# Small molecules in feces of Swiss Webster mice mono-colonized with Bacteroides thetaiotaomicron

Germ-free adult male Swiss Webster mice were colonized with a single strain of Bacteroides thetaiotaomicron, a prominent human gut commensal that breaks down complex dietary and host glycans. Feces were taken after four weeks on standard chow. Metabolites were identified by hydrophilic interaction chromatography with positive-mode mass spectrometry against an authentic-standard library.

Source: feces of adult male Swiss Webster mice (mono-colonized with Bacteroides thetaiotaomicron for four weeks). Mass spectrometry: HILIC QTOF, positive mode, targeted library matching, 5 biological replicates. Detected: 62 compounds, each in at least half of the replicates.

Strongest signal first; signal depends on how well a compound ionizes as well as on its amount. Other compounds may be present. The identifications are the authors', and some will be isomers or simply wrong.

1. Choline
2. Creatinine
3. Proline
4. Glycerophosphocholine
5. Creatine
6. Betaine
7. Arginine
8. 1-Methylnicotinamide
9. N6,N6,N6-Trimethyllysine
10. Phenylalanine
11. Glutamic acid
12. Nicotinamide
13. Lysine
14. Leucine or Norleucine
15. Aspartyl-phenylalanine
16. Histidine
17. Taurocholic acid
18. Carnitine
19. Glutamine
20. Allo-isoleucine or Isoleucine
21. Methionine
22. N-Methyl-aspartic acid
23. Linolenic acid
24. Tryptophan
25. Arabitol
26. Spermine
27. N-Acetyllysine
28. Ferulic acid
29. Tauroursodeoxycholic acid
30. Cortisone
31. Histamine
32. Cadaverine
33. Aspartic acid
34. Trigonelline
35. Ursocholic acid
36. Melatonin
37. Riboflavin
38. Citrulline
39. Ornithine
40. N,N-Dimethylglycine
41. 5-Hydroxylysine
42. Deoxycytidine
43. Homocitrulline
44. 2-Aminophenol
45. 5,6-Dihydrothymine
46. 5-Methoxyindole-3-acetic acid
47. Imidazoleacetic acid
48. Agmatine
49. 3-Hydroxyphenylacetic acid
50. Biliverdin
51. Adipic acid
52. 5-Valerolactone
53. Catechol
54. Carnosine
55. 3-Hydroxyanthranilic acid or Salicylhydroxamic acid
56. Methylnicotinic acid
57. Guanosine
58. Cinnamic acid
59. Cortisol
60. Indolepropionic acid
61. Diethylmalonic acid
62. 2-Deoxyglucose or 6-Deoxygalactose

Alongside the dominant choline and creatinine, proline ranks high. The conjugated primary bile acid taurocholic acid is present among the top twenty.